## Amino acids, nucleosides and related metabolites in urine of healthy human adults

Urine from healthy adult volunteers, collected as healthy controls in a gallstone study, was analysed with a targeted, calibrated HILIC LC-MRM panel covering amino acids, their acetylated and methylated derivatives, modified nucleosides and related small molecules. Urine carries what the kidneys excrete, so it reflects diet, gut microbial activity and whole-body turnover as well as metabolism.

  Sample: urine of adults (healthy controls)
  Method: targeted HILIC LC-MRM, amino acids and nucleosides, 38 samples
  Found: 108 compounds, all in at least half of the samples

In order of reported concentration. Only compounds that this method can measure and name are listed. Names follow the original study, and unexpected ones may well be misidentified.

  Creatinine
  Uric acid
  Phenylacetylglutamine
  Tryptophan betaine
  Glutamine
  N-Acetyltryptophan
  Taurine
  Lysine
  Glutamic acid
  Guanidoacetic acid
  SDMA
  Serine
  Histidine
  Pyroglutamic acid
  Xanthine
  Creatine
  Cystine
  Pseudouridine
  2-Pyrrolidinone
  1-Methylhistidine
  1-Methylinosine
  Trimethylamine N-oxide
  Alanine
  7-Methylguanine
  Glycine
  3-Methylhistidine
  Threonine
  Ethanolamine
  Betaine
  Dihydrouridine
  Asparagine
  Tryptophan
  Tyrosine
  N1-Methyl-2-pyridone-5-carboxamide
  Dihydrothymine
  Carnitine
  Phenylalanine
  Hypoxanthine
  N2,N2-Dimethylguanosine
  Pantothenic acid
  Trigonelline
  1-Methylnicotinamide
  Aminoadipic acid
  Choline
  Leucine
  Valine
  1-Methylguanosine
  N-Acetylvaline
  Arginine
  Uracil
  4-Acetamidobutanoic acid
  N-Acetyl-beta-alanine
  Indoleacetic acid
  N-Acetylglutamic acid
  N-alpha-Acetylarginine
  Hydroxyproline
  N6-Acetyllysine
  N-Acetyllysine
  N-Acetylglutamine
  Orotic acid
  Anserine
  O-Acetylserine
  Homoarginine
  N-Acetylleucine
  N-Acetyltyrosine
  5-Methyluridine
  2-Aminobutyric acid
  S-Adenosylhomocysteine
  Carnosine
  N-Acetylthreonine
  Adenosine
  4-Pyridoxic acid
  Aspartic acid
  Citrulline
  Ornithine
  N-Acetylhistidine
  3-Aminobutanoic acid
  Proline
  Uridine
  beta-Alanine
  Dimethylglycine
  Trimethylamine
  Kynurenine
  Tryptamine
  4-Guanidinobutanoic acid
  Thymidine
  Serotonin
  Methionine
  3-Methoxytyrosine
  Cytidine
  Isoleucine
  Sarcosine
  N2-Methylguanine
  Nicotinamide
  N-Acetylalanine
  GABA
  Methionine sulfoxide
  N-Acetylphenylalanine
  Pipecolic acid
  Ergothioneine
  Norvaline
  2'-O-Methyluridine
  N-Formylmethionine
  N-Acetylornithine
  Leucyl-glycine
  Histamine
  N-Acetylmethionine
  Melatonin

Creatinine, uric acid and phenylacetylglutamine, a conjugate of a gut-microbial product, rank near the top of this panel. Modified nucleosides such as pseudouridine and 1-methylinosine, and the modified base 7-methylguanine, come from RNA turnover and are excreted intact. Urea and hippurate were not part of the panel.